**Anthocyanidin reductase (BAN) in Arabidopsis thaliana [Q9SEV0]**

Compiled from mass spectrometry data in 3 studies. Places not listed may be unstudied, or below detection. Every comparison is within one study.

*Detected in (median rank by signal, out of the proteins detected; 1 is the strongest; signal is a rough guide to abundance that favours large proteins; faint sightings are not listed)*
embryo — no. 700 of 1900 (1 study)
seed — no. 3800 of 7800 (1 study)

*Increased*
YFP-AFP2 overexpression vs dwa1 dwa2 double mutant, both in dwa1 dwa2 background, in dry seeds of Arabidopsis thaliana: quantified only in YFP-AFP2 dwa1 dwa2 (n=3)